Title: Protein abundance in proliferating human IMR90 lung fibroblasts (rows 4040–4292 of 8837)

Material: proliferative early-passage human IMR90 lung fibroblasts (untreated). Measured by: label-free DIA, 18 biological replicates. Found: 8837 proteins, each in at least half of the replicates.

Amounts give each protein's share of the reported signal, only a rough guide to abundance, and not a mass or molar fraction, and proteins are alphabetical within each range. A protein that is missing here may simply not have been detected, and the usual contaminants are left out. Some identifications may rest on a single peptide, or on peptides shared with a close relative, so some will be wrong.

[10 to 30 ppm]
ACTBL2
ANKRD40
AP3M2
ARHGAP22
ARMC10
ATE1
ATP7A
ATR
ATRX
ATXN3
BAZ1A
BCAT2
BCL2L1
BECN1
BRD4
C12orf29
CADM1
CALCOCO2
CAMSAP2
CARD19
CASK
CASP1
CASP7
CCDC134
CD320
CDC23
CDC42EP3
CDK14
CDK17
CDKN2A
CENPB
CEP97
CERCAM
CHD1
CHD1L
CIT
CLPB
CLU
COG1
COG4
COL13A1
COMMD5
CPNE2
CUL7
CYBC1
DDI2
DDX10
DDX49
DHRS11
DKK3
DNAAF10
DNAJB12
DNAJC1
DYRK1A
EEF2K
EHMT1
EIF1AD
EIF2D
ELMOD2
ELOA
ELOVL5
EMILIN1
ENDOD1
FAM120B
FAM20B
FAM210B
FAM53C
FAM83G
FBXL18
FBXO30
FCHSD1
FECH
FOXRED1
GABPB1
GALK2
GCC2
GFPT2
GID8
GINM1
GLI2
GLMN
GSDMD
GTF2E1
GTF3C2
HARS2
HECTD3
HELLS
IKBKB
ISOC2
ITPRIP
ITSN1
KIF22
KIN
KRI1
KYAT1
LAMA4
LPCAT3
LRRC8C
LRWD1
MALT1
MAN1A1
MASTL
MDC1
MED15
METTL16
MICU1
MINK1
MKKS
MORF4L1
MPHOSPH6
MROH1
MRPL10
MRPL30
MRPS14
MRPS6
MSI2
MYO9A
N4BP2L2
NAA40
NADK2
NARF
NBR1
NCAPD3
NCBP3
NCK1
NDFIP2
NFKB1
NFXL1
NID2
NMT2
NPM3
NSD2
NSUN4
NUDT16
OPA3
OSMR
OTULIN
PARP9
PDCD1LG2
PEDS1
PEX19
PHKB
PI4KA
PI4KB
PIK3R4
PIP4P2
PLEKHB2
PNKP
POGZ
POLD2
POLE3
POLR1G
PPFIA1
PPIL4
PPP1R12C
PPP4R2
PRC1
PREPL
PRIM2
PRKG1
PTBP3
PTS
QPCTL
RAB22A
RAF1
REEP3
RELCH
RETSAT
RFK
RHOB
RIDA
RIMOC1
RNASEH2A
RNF14
RNGTT
RPAP1
RPIA
RPP25L
RPRD1A
RPS19BP1
RTF2
RWDD4
SARM1
SGPP1
SH2D4A
SHARPIN
SHCBP1
SKA3
SLC6A6
SLX9
SMARCAL1
SMG8
SMG9
SNAPIN
SNF8
SPAG7
SPATA5L1
SRFBP1
STAG1
STARD9
STRIP1
STX18
SUPV3L1
SZRD1
TACC1
TANC2
TAOK1
TAPT1
TBC1D17
TCP11L1
TFB2M
TIMM23
TM7SF3
TMEM35A
TOE1
TOMM7
TRAPPC12
TRAPPC6B
TRIM27
TRIM56
TRMT2A
TSPYL5
TSR3
TTC5
TUFT1
TUT7
UBAC2
UBE2J2
UBR5
UEVLD
UFSP2
UNC119B
USP13
USP22
USP34
UTP11
UTP6
UXS1
VPS13D
VPS39
VPS41
WRNIP1
XIAP
YRDC
YTHDC1
ZC3H11A
ZC3H4
ZCCHC8
ZDHHC20
ZFAND1
ZNF598
ZNF622
ZNHIT2